Title: CD630_25890 – Probable endoribonuclease YicC, Clostridioides difficile

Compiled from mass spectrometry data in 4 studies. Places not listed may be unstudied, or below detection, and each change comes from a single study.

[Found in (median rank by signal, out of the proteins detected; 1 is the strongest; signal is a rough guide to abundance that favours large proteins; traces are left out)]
cultured cells (Clostridioides difficile with Agathobacter rectalis)	#350 of 1700 (1 study)
cultured cells	#620 of 1600 (3 studies, 500 to 680)

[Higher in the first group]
spores vs vegetative cells [spores of Clostridioides difficile 630 vs vegetative cells of Clostridioides difficile 630 grown in culture]: 2.3× (n=3)